**Plasma lipids in human melioidosis compared with Staphylococcus aureus infection**

Adults admitted with community-acquired infection to a hospital in northeastern Thailand gave plasma within 24 hours of admission. Patients with culture-confirmed melioidosis, caused by the Gram-negative bacterium Burkholderia pseudomallei, are compared with patients infected by Staphylococcus aureus. Lipids were measured on a commercial untargeted LC-MS platform in positive ion mode.

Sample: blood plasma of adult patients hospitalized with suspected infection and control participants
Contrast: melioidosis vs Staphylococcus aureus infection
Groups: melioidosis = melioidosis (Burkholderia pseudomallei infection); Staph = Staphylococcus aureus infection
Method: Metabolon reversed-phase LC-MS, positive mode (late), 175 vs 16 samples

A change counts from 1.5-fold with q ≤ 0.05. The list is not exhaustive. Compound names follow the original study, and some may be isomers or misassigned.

Of 209 compounds tested, 4 were higher and none lower in “melioidosis” than in “Staph”.

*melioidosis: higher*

| Name | Fold | Consistent replicates |
| --- | --- | --- |
| Cer 18:2;O2/16:0 (tentative) | 1.8-fold | 147/175 |
| Cer 18:1;O2/16:0 | 1.8-fold | 145/175 |
| Cer 42:3;O2 (tentative) | 1.7-fold | 149/175 |
| Cer 17:1;O2/16:0 (tentative) | 1.6-fold | 141/175 |

All four raised metabolites are ceramides: three carry a 16:0 fatty acid and one (Cer 42:3;O2) is a very-long-chain species. Ceramides are sphingolipids produced during inflammation and cell stress. Individual patients vary widely, and the groups were not matched for severity or underlying illness.